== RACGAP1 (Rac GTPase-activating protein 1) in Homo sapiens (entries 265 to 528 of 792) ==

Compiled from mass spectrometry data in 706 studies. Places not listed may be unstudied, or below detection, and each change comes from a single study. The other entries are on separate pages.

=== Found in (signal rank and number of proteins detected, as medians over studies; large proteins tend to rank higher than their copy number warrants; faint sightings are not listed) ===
MEG-01 cells: no. 3300 of 7400 (1 study)
UT-7 cells: no. 2900 of 5900 (1 study)
LP-1 cells: no. 3500 of 8100 (1 study)
pelvis bone marrow: no. 2800 of 5500 (1 study)
SD-1 cells: no. 2900 of 5700 (1 study)
H226 cells: no. 2200 of 3100 (1 study)
Calu-3 cells: no. 3300 of 7400 (2 studies, 1800 to 4800)
BT40 cells: no. 2600 of 4600 (1 study)
U1 cells (Homo sapiens with Human immunodeficiency virus 1): no. 3100 of 6400 (1 study)
HEK293T cells (Homo sapiens with Severe acute respiratory syndrome coronavirus 2): no. 2800 of 5200 (1 study)
colon organoids: no. 3400 of 7500 (1 study)
CD4+ CAR-T cells: no. 2800 of 5100 (1 study)
SW48 cells: no. 2300 of 3400 (1 study)
ERα-CALUX cells: no. 2700 of 4700 (1 study)
RH36 cells: no. 2600 of 4300 (1 study)
MOLM-13 cells: no. 3500 of 7600 (2 studies, 3000 to 3900)
KMS-34 cells: no. 2700 of 4700 (1 study)
intracellular in epithelial cells (Pseudomonas aeruginosa with Homo sapiens): no. 2600 of 4200 (1 study)
vertebra: no. 3000 of 5700 (1 study)
K562 cells: no. 3300 of 6900 (16 studies, middle half 2600 to 3600)
DKFZ-BT40 cells: no. 3000 of 5600 (1 study)
DAOY cells: no. 3100 of 5900 (2 studies, 2700 to 3500)
AsPC-1 cells: no. 3300 of 6700 (1 study)
KG-1a cells: no. 3200 of 6000 (1 study)
pericytes (Homo sapiens with Human immunodeficiency virus 1 with Severe acute respiratory syndrome coronavirus 2): no. 3300 of 6500 (1 study)
RS4;11 cells: no. 3100 of 5800 (1 study)
NB4 cells: no. 3200 of 6000 (1 study)
mesenchymal stem cells: no. 3500 of 7200 (2 studies, 2000 to 5000)
NCI-H2030 cells: no. 3100 of 5600 (2 studies, 1900 to 4300)
OCI-AML2 cells: no. 2700 of 4400 (2 studies, 1800 to 3700)
A-498 cells: no. 3000 of 5300 (2 studies, 1800 to 4300)
pelvis: no. 3100 of 5400 (1 study)
pericytes (Homo sapiens with Severe acute respiratory syndrome coronavirus 2): no. 3400 of 6500 (1 study)
Kasumi-1 cells: no. 2800 of 4500 (3 studies, 2000 to 3600)
Capan-2 cells: no. 2900 of 4900 (1 study)
dermal fibroblasts: no. 3200 of 5900 (3 studies, 3100 to 3200)
SW1463 cells: no. 3900 of 8600 (1 study)
A549 cells (Homo sapiens with Influenza B virus): no. 3100 of 5300 (1 study)
OCI-AML5 cells: no. 3300 of 5900 (1 study)
T cells: no. 2900 of 4600 (2 studies, 2100 to 3600)
OCI-AML3 cells: no. 3300 of 6000 (1 study)
HSMM-C3 cells: no. 2700 of 4100 (1 study)
hTERT RPE-1 cells: no. 3800 of 7800 (2 studies, 3700 to 3900)
OPM-2 cells: no. 3900 of 8100 (1 study)
cancer-associated fibroblasts: no. 3500 of 6700 (2 studies, 3300 to 3800)
trophoblast stem cells: no. 3200 of 5200 (2 studies, 2600 to 3700)
HCCLM3 cells: no. 3300 of 5800 (1 study)
Ramos cells: no. 3600 of 6600 (1 study)
Ewing sarcoma xenograft tumors (Homo sapiens with Mus musculus): no. 3300 of 5600 (1 study)
lymphoma cell lines: no. 4200 of 9100 (1 study)
iPSC-derived cardiomyocyte differentiation culture: no. 2900 of 4400 (1 study)
cholangiocytes: no. 3800 of 7500 (1 study)
LS174T cells: no. 3400 of 6000 (1 study)
SET-2 cells: no. 3400 of 5900 (1 study)
tumor: no. 3500 of 6200 (1 study)
pancreatic cancer cells: no. 3700 of 7000 (2 studies, 2400 to 5100)
LPS141 cells: no. 3700 of 6600 (1 study)
PC-3 cells: no. 3900 of 7500 (5 studies, 2400 to 5100)
neural stem cells: no. 4100 of 8400 (2 studies, 3800 to 4400)
LS180 cells: no. 4700 of 11000 (1 study)
SIG-M5 cells: no. 3500 of 5800 (1 study)
ovarian tumor: no. 3900 of 7300 (1 study)
germinal vesicle oocytes: no. 3600 of 6000 (1 study)
HEL cells: no. 3400 of 5500 (1 study)
MV4-11 cells: no. 3800 of 6700 (5 studies, 910 to 4000)
HepG2 cells: no. 4000 of 7500 (10 studies, middle half 3100 to 4400)
HPAF-II cells: no. 3200 of 4900 (1 study)
NT2-D1 cells: no. 3200 of 4800 (1 study)
EBC-1 cells: no. 3900 of 7100 (1 study)
stem cell-derived islets: no. 3200 of 4700 (1 study)
AML cells: no. 3500 of 5700 (1 study)
N/TERT keratinocytes: no. 3300 of 4700 (1 study)
PL-21 cells: no. 3600 of 5700 (1 study)
EOL-1 cells: no. 3700 of 5900 (1 study)
LNCaP cells: no. 4000 of 6700 (3 studies, 2900 to 4600)
HPNE cells: no. 3400 of 4900 (1 study)
THP-1 cells (Homo sapiens with Semliki Forest virus): no. 3400 of 4900 (1 study)
HFF-1 cells: no. 4100 of 7200 (2 studies, 2700 to 5500)
aortic smooth muscle cells: no. 3500 of 5300 (1 study)
pericytes: no. 3900 of 6500 (1 study)
fibroblasts (Homo sapiens with human cytomegalovirus): no. 4000 of 6600 (1 study)
ARPE-19 cells: no. 4500 of 8300 (1 study)
gingival fibroblasts (Homo sapiens with Human alphaherpesvirus 1): no. 3600 of 5200 (1 study)
jejunal mucosa: no. 4000 of 6400 (1 study)
breast: no. 3800 of 5900 (1 study)
MM6 cells: no. 3800 of 5900 (1 study)
mesangial cells: no. 4200 of 6800 (1 study)
SKM-1 cells: no. 3900 of 6000 (1 study)
Merkel cell carcinoma xenograft tumor (Homo sapiens with Mus musculus): no. 5200 of 11000 (1 study)
iPSC-derived cardiac cells: no. 4200 of 6800 (1 study)
H460 cells: no. 4100 of 6500 (1 study)
NCI-H292 cells: no. 4000 of 6000 (1 study)
jejunal enteroids: no. 4200 of 6700 (1 study)
SW620 cells: no. 4200 of 6800 (3 studies, 2900 to 4300)
Mono-Mac-6 cells: no. 4000 of 6000 (1 study)
A2780 cells: no. 4500 of 7300 (3 studies, 2700 to 4800)
iPSC-derived neurons: no. 4400 of 6900 (3 studies, 2400 to 4500)
placenta barrier model: no. 4500 of 7200 (1 study)
LNCaP AI cells: no. 4400 of 6700 (1 study)
jejunal enterocytes: no. 4200 of 6200 (1 study)
TEX cells: no. 4500 of 6800 (1 study)
medulloblastoma: no. 5100 of 8200 (1 study)
medulloblastoma tumor: no. 5100 of 8300 (1 study)
prostate cancer organoids: no. 4800 of 7100 (1 study)
lentoid bodies: no. 5400 of 8700 (1 study)
PSN1 cells: no. 5500 of 8900 (1 study)
iPSC-derived neural cells: no. 5400 of 8300 (1 study)

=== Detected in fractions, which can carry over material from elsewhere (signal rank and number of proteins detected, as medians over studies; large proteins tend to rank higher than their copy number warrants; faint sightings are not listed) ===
MOLM-14 cells, extracellular vesicles: no. 14 of 2800 (1 study)
KE-37 cells, centrosomes: no. 20 of 3000 (1 study)
HIPEC cells, extracellular vesicles: no. 41 of 2200 (1 study)
H1299 cells, nuclear inclusions: no. 61 of 3300 (1 study)
PANC-1 cells, extracellular vesicles: no. 82 of 2500 (1 study)
HIPEC cells, extracellular vesicles (Homo sapiens with Human betaherpesvirus 5): no. 110 of 2300 (1 study)
DOK cells, migrasomes: no. 120 of 2300 (1 study)
ARPE-19 cells, extracellular vesicles: no. 130 of 1700 (1 study)
HEK293T cells, lysosomes: no. 170 of 2700 (1 study)
Jurkat cells, extracellular vesicles: no. 190 of 3100 (2 studies, 17 to 360)
U2OS cells, SDS-insoluble fraction: no. 120 of 1000 (1 study)
Man-13 embryonic stem cells, culture medium: no. 200 of 2300 (1 study)
HCT116 cells, mitochondria: no. 230 of 2700 (1 study)
H1299 cells, extracellular vesicles: no. 140 of 640 (1 study)
PLB-985 cells, extracellular vesicles (Homo sapiens with Aspergillus fumigatus): no. 220 of 1500 (1 study)
PLB-985 cells, extracellular vesicles: no. 230 of 1500 (1 study)
KU812 cells, RNA-binding proteome: no. 220 of 1400 (1 study)
HAP1 cells, nucleus: no. 300 of 2400 (1 study)
SW480 cells, extracellular vesicles: no. 280 of 2000 (1 study)
LAPC-4 cells, extracellular vesicles: no. 510 of 5600 (1 study)
fibroblasts, nucleus (Homo sapiens with Murine respirovirus): no. 550 of 6600 (1 study)
HT-29 cells, extracellular vesicles: no. 330 of 2300 (1 study)
fibroblasts, nucleus: no. 570 of 6600 (1 study)
MDA-MB-231 cells, extracellular vesicles: no. 310 of 1800 (2 studies, 230 to 400)
MCF10A cells, extracellular vesicles: no. 240 of 1000 (1 study)
brain microvascular endothelial cells, extracellular vesicles: no. 310 of 1500 (1 study)
Huh7 cells, nucleus: no. 540 of 4200 (1 study)
HEK293T cells, extracellular vesicles: no. 400 of 2300 (4 studies, 130 to 690)
HEK293 cells, chromatin: no. 620 of 4500 (1 study)
KM12L4a cells, culture medium: no. 490 of 2700 (1 study)
brain microvascular endothelial cells, extracellular vesicles (Homo sapiens with Escherichia coli): no. 340 of 1200 (1 study)
RPE1 cells, chromatin: no. 690 of 4600 (1 study)
HEK293 cells, exported nanoparticle-condensate complexes: no. 540 of 2500 (1 study)
U2OS cells, chromatin: no. 780 of 4100 (2 studies, 690 to 880)
HEK293 cells, mitochondria: no. 740 of 3400 (5 studies, 480 to 2100)
HBEC34-KT cells, culture medium: no. 930 of 5000 (1 study)
fibroblasts, organelles: no. 1100 of 6700 (1 study)
16HBE14o- cells, microvesicles (Homo sapiens with Mycobacteroides abscessus): no. 900 of 4500 (1 study)
HAP1 cells, mitochondria: no. 720 of 2700 (1 study)
IMR-90 cells, insoluble fraction: no. 1200 of 7300 (1 study)
16HBE14o- cells, microvesicles: no. 910 of 3800 (1 study)
BEAS-2B cells, nucleus: no. 910 of 3600 (1 study)
U2OS cells, nucleus: no. 880 of 3100 (1 study)
MDA-MB-231 cells, nucleus: no. 1100 of 4600 (1 study)
fibroblasts, organelles (Homo sapiens with Murine respirovirus): no. 1400 of 6700 (1 study)
HEK293F cells, nucleus: no. 1500 of 5100 (1 study)

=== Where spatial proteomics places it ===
nucleus: U2OS cells, Flp-In 293 cells, THP-1 cells
chromatin: U2OS cells, CFBE41o- cells

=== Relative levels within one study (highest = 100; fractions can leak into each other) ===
upper aerodigestive tract cancer cell lines 100, urinary tract cancer cells 89, esophagus cancer cell lines 83, bone cancer cell lines 79, down to biliary tract cancer cell lines 37
HCC1599 cells 100, HCC1937 cells 85, BT-549 cells 80, MDA-MB-453 cells 69, down to SUM185PE cells 42
HT-29 cells 100, RKO cells 50, induced pluripotent stem cells 34
ACHN cells 100, Caki-1 cells 88, A-498 cells 82, Caki-2 cells 72, down to ECRF24 cells 13
HEL92.1.7 cells 100, ML-2 cells 91, THP-1 cells 59, HL-60 cells 58, down to ME-1 cells 21
MDA-MB-453 cells extracellular vesicles 100, MCF7 cells extracellular vesicles 63, ZR-75 cells extracellular vesicles 14, MDA-MB-231 cells extracellular vesicles 6
induced pluripotent stem cells 100, iPSC-derived endothelial cells 14, HUVEC 14
fractions of trophectoderm stem cells: extracellular vesicles 100, whole 11
CAL-33 cells 100, HEK293T cells 70, Jurkat cells 62, SK-N-AS cells 49
HLE cells 100, PH5CH hepatocytes 86, HLF cells 72, HuH-6 cells 70, down to HepG2 cells 11
Panc 10.05 cells 100, HPAC cells 69, PANC-1 cells 53, SW1990 cells 44, down to MIA PaCa-2 cells 29
HLE cells 100, PH5CM-LTb1 cells 89, PH5CH cells 85, HLF cells 71, down to HepG2 cells 11
NCI-H1437 cells culture medium 100, NCI-H1975 cells culture medium 59, NCI-H23 cells culture medium 20
GIN31 cells 100, GIN8 cells 67, GIN28 cells 19, astrocytes 10
NIH:OVCAR-3 cells 100, OVSAHO cells 84, JHOC-5 cells 81, CaOV3 cells 80, down to KURAMOCHI cells 32
fractions of neural stem cells: nucleus 100, whole 29, cytosol 18
K562 cells 100, MOLM-16 cells 66, NOMO-1 cells 37
fractions of HEK293T cells: whole 100, microsomes 60, REEP5-positive ER membrane vesicles 49
fractions of MDA-MB-231 cells: blebbisomes 100, motile vesicles 61, large extracellular vesicles 15, small extracellular vesicles 7

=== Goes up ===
human 22Rv1 prostate cancer cells | long-term zinc treatment vs untreated | 2.7-fold (n=3)
human 22Rv1 prostate cancer cells vs human RWPE-1 benign prostate epithelial cells | 22Rv1 prostate cancer cells vs benign RWPE-1 cells, both in MEM | 1.7-fold (n=3)
human A375 melanoma cells | CR-1-31-B (10 nM, 36 h) vs DMSO | 1.8-fold (n=4)
primary human brain astrocytes cultured from healthy cortical tissue | SARS-CoV-2 infection vs mock | 1.4-fold (n=3)
primary human brain astrocytes cultured from healthy cortical tissue | HIV-1 and SARS-CoV-2 co-infection vs mock | 1.8-fold (n=3)
primary B cells isolated from human peripheral blood and cultured | EBV infection (4 days) vs uninfected | 11-fold (n=3)
primary B cells isolated from human peripheral blood and cultured | EBV infection (7 days) vs uninfected | 7.1-fold (n=3)
primary B cells isolated from human peripheral blood and cultured | EBV infection (14 days) vs uninfected | 5.1-fold (n=3)
primary B cells isolated from human peripheral blood and cultured | EBV infection (28 days) vs uninfected | 5.5-fold (n=3)
human BT-549 breast cancer cells vs human MCF-10A breast epithelial cells | BT-549 triple-negative breast cancer cells vs non-tumorigenic MCF-10A cells | 1.7-fold (n=9)
human cultured cells | cysteine vs untreated | 2.1-fold (n=3)
FACS-sorted erythroid cells from in vitro differentiation of human CD34+ hematopoietic stem and progenitor cells | polychromatophilic stage vs late basophilic stage | 1.6-fold (n=4)
human Hap1 cells | chloroquine vs untreated | 1.6-fold (n=2)
human HCT116 colorectal cancer cells | BRG1 knockout after 8 months vs early time point | 1.4-fold (n=2)
human HCT116 cells with dTAG-tagged Symplekin | dTAG ligand treatment vs untreated | 1.6-fold (n=4)
crude chromatin fraction of human HEK293 cells | heat shock vs control | 1.7-fold (n=3)
crude chromatin fraction of human HEK293 cells | heat shock followed by recovery vs control | 1.7-fold (n=3)
human HEK293T cells | MLN4924 (2 µM, 24 h) vs DMSO | 1.6-fold (n=3)
human HEK293T cells | chronic heat stress 39 °C for 1 day vs 37 °C, wild type | 2.1-fold (n=3)
human HEK293T cells | chronic heat stress 39 °C for 1 day vs 37 °C, Hsp90α knockout | 1.9-fold (n=3)
human HEK293T cells | MLN4924 vs DMSO in complete medium | 2-fold (n=4)
human HEK293T cells | MG132 vs DMSO in cysteine-free medium | 1.7-fold (n=4)
human HEK293T cells | MLN4924 vs DMSO in cysteine-free medium | 1.8-fold (n=4)
human HFF-1 foreskin fibroblasts | HCMV infection (48 h) vs mock, in wild-type cells | 2.5-fold (n=4)
human HFF-1 foreskin fibroblasts | HCMV infection (72 h) vs mock, in wild-type cells | 7.1-fold (n=4)
human HFF-1 foreskin fibroblasts | HCMV infection (48 h) vs mock, in ZAP knockout cells | 2-fold (n=4)
human HFF-1 foreskin fibroblasts | HCMV infection (72 h) vs mock, in ZAP knockout cells | 6.5-fold (n=4)
human HFFF-TERT fibroblasts | MG132 (from 2 h after infection) vs no MG132, in vaccinia virus infection at 12 h | 1.5-fold (n=3)
human HT-1080 cells | NCGC-6782 (1 µM, 24 h) vs DMSO | 2-fold (n=4)
human HT-29 colorectal adenocarcinoma cells | 50 µM mitragynine (24 h) vs DMSO vehicle | 1.9-fold (n=5)
human hTERT-RPE-1 cells synchronised with palbociclib | 6 h (S phase) vs 0 h after release from palbociclib arrest | 1.7-fold (n=2)
human hTERT-RPE-1 cells synchronised with palbociclib | 10 h (G2) vs 0 h after release from palbociclib arrest | 3.2-fold (n=2)
human hTERT-RPE-1 cells synchronised with palbociclib | 15 h (M/early G1) vs 0 h after release from palbociclib arrest | 4.9-fold (n=2)
H9 human embryonic stem cells differentiating into induced neurons by NGN2 induction | day 1 vs day 0 of neuronal differentiation | 1.6-fold (n=2)
day-12 induced neurons derived from human H9 embryonic stem cells | FAM134A/B/C, TEX264 and CCPG1 quintuple knockout vs wild type | 1.4-fold (n=3)
day-12 induced neurons derived from human H9 embryonic stem cells | CCPG1 loss added to FAM134A/B/C and TEX264 quadruple knockout (quintuple vs quadruple knockout) | 1.3-fold (n=3)
human induced pluripotent stem cells 201B7 vs human dermal fibroblasts HDF1388 in culture | iPSC 201B7 vs parental dermal fibroblasts | 6.9-fold (n=3)
human induced pluripotent stem cells differentiated into keratinocytes in culture | passage 0 vs day 17 of differentiation | 2-fold (n=5)
human Ff-I01 iPSCs differentiated into hepatocyte-like cells in 2D culture | day 7 of differentiation vs day 0 iPSCs | 2.5-fold (n=3)
human Ff-I01 iPSCs differentiated into hepatocyte-like cells in 2D culture | day 9 of differentiation vs day 0 iPSCs | 2.7-fold (n=3)
human jejunal enteroids derived from adult stem cells | basal-out suspension culture vs Matrigel culture, both in differentiation medium for 6 days | 2.2-fold (n=4)
human jejunal enteroids derived from adult stem cells | apical-out suspension culture vs Matrigel culture, both in differentiation medium for 6 days | 5.2-fold (n=4)
human Jurkat T cells | activation for 6 h vs unstimulated | 1.6-fold (n=3)
human Jurkat T cells | activation for 18 h vs unstimulated | 1.5-fold (n=3)
early-stage non-small cell lung cancer tumours | squamous cell carcinoma vs adenocarcinoma | 1.5-fold (n=32)
early-stage non-small cell lung cancer tumours | large cell carcinoma vs adenocarcinoma | 1.7-fold (n=22)
early-stage non-small cell lung cancer tumours | large cell neuroendocrine carcinoma vs adenocarcinoma | 2.6-fold (n=10)
human MCF7 breast cancer cells | long-term estrogen-deprived (LTED) vs parental, both serum-starved and unstimulated | 1.8-fold (n=3)
human MCF7 breast cancer cells | tamoxifen-resistant (TAMR) vs parental, both serum-starved and unstimulated | 1.7-fold (n=3)
human MDA-MB-231 triple-negative breast cancer cells | cisplatin-resistant vs cisplatin-sensitive | 1.5-fold (n=3)
human MDA-MB-231 breast cancer cells vs human MCF-10A breast epithelial cells | MDA-MB-231 triple-negative breast cancer cells vs non-tumorigenic MCF-10A cells | 1.7-fold (n=9)
human MEL202 uveal melanoma cells with SF3B1 R625G mutation | talazoparib (50 nM, 48 h) vs DMSO | 1.6-fold (n=3)
human OV81.2 ovarian cancer cells | wheldone (1 µM, 24 h) vs DMSO | 1.5-fold (n=3)
human PC3 prostate cancer cells vs human RWPE-1 benign prostate epithelial cells | PC3 prostate cancer cells vs benign RWPE-1 cells, both in MEM | 2-fold (n=3)
laser-microdissected cells from formalin-fixed prostate tissue of a patient with signet ring cell carcinoma | signet ring carcinoma cells vs non-cancerous epithelial cells | quantified only in signet ring cells (n=3)
human PSN1 pancreatic cancer cells | JNJ-64619178 plus indisulam (96 h) vs DMSO | 1.5-fold (n=8)
human RD embryonal rhabdomyosarcoma cells | STAU1 knockdown vs control | 1.9-fold (n=3)
human ReNcell neural stem cells differentiated into neurons | day 3 vs day 0 of neuronal induction, 3D culture | 1.8-fold (n=2)
human ReNcell neural stem cells differentiated into neurons | day 8 vs day 0 of neuronal induction, 3D culture | 2.6-fold (n=2)
human ReNcell neural stem cells differentiated into neurons | day 18 vs day 0 of neuronal induction, 3D culture | 3.7-fold (n=2)
human induced pluripotent stem cell-derived retinal pigment epithelium monolayers | 48 h after enzymatic dissociation vs undissociated monolayer | 6.2-fold (n=3)
human RPE1 cells arrested in G1 with palbociclib | palbociclib alone (enlarged) vs palbociclib plus Torin1 for 6 days | 4.7-fold (n=3)
human RPE1 cells arrested in G1 with palbociclib | enlarged cells vs contact-inhibited cells, both in palbociclib for 6 days | 4.8-fold (n=3)
human RWPE-1 benign prostate epithelial cells | KSFM vs MEM culture medium in RWPE-1 cells | 1.6-fold (n=3)
human SH-SY5Y neuroblastoma cells | differentiated vs undifferentiated, wild type | 3.8-fold (n=3)
human SUM159 breast cancer cells | MZ1-resistant vs parental | 1.9-fold (n=4)
human SW620 colorectal cancer cells | oxaliplatin vs untreated, both with OGT knockdown | 10-fold (n=3)
PMA-differentiated human THP-1 macrophages | MVA infection with cytosine arabinoside (12 h) vs mock-infected (12 h) | 1.7-fold (n=2)
human U251 glioblastoma cells under continuous temozolomide treatment | temozolomide for 6 days vs untreated | 1.5-fold (n=5)
human U-2 OS osteosarcoma cells | CPSF6 knockdown vs non-silencing control, both at 32 °C | 3.9-fold (n=4)
human U-2 OS osteosarcoma cells | 32 °C vs 37 °C in CPSF6 knockdown cells | 3.4-fold (n=4)

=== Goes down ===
human 1BR3-hTERT immortalized fibroblasts | 6 Gy irradiation (48 h) vs untreated, in PBRM1 knockout cells | 2.1-fold (n=2)
human A375 melanoma cells | A922500 (DGAT1 inhibitor, 72 h) vs untreated | 1.7-fold (n=3)
human A375 melanoma cells | riboflavin-deficient vs 1 µM riboflavin medium, 144 h | 2.4-fold (n=5)
human A431 epidermoid carcinoma cells | gefitinib (48 h) vs untreated, both with control siRNA | 1.5-fold (n=3)
human A549 lung adenocarcinoma cells | bleomycin (60 ug/mL, 72 h) vs DMSO control | 5.7-fold (n=5)
human A549 lung adenocarcinoma cells | dexamethasone (1 µM, 48 h) vs untreated | 1.8-fold (n=4)
human A549 cells | influenza A virus infection (18 h) vs mock | 1.8-fold (n=3)
human A549 lung carcinoma cells | cisplatin vs dimethylformamide vehicle | 2-fold (n=5)
human A549-ACE2 cells | tubercidin vs DMSO, SARS-CoV infected | 2.3-fold (n=4)
human A549-ACE2 cells | tubercidin vs DMSO, SARS-CoV-2 infected | 2.3-fold (n=4)
differentiated polarized monolayers of human ARPE-19 cells | LPS (24 h) vs untreated | 1.8-fold (n=3)
human ASC/TERT1 adipose-derived mesenchymal stem cells carrying an empty vector | osteogenic induction for 14 days vs growth medium (day 0), mock control cells | 1.6-fold (n=3)
human ASC/TERT1 adipose-derived mesenchymal stem cells carrying a control shRNA vector | osteogenic induction for 14 days vs growth medium (day 0), control shRNA cells | 4.6-fold (n=3)
human BT474 breast cancer cells | 20 µM E2 vs untreated | 3.7-fold (n=4)
human BxPC-3 pancreatic ductal adenocarcinoma cells | RS-35d (20 µM, 24 h) vs DMSO vehicle | quantified only in Control (n=3)
human CD4+ T cells infected in vitro with wild-type HIV-1 | tazemetostat vs DMSO, wild-type HIV-1 infection | 2.3-fold (n=6)
human cerebral organoids derived from stem cells | day 70 vs day 0 of differentiation | 1.9-fold (n=4)
human cerebral organoids derived from stem cells | day 120 vs day 0 of differentiation | 2.5-fold (n=4)
human CHLA-10 Ewing sarcoma cells with doxycycline-inducible EWSR1-FLI1 shRNA | doxycycline-induced EWSR1-FLI1 knockdown vs untreated | 1.9-fold (n=3)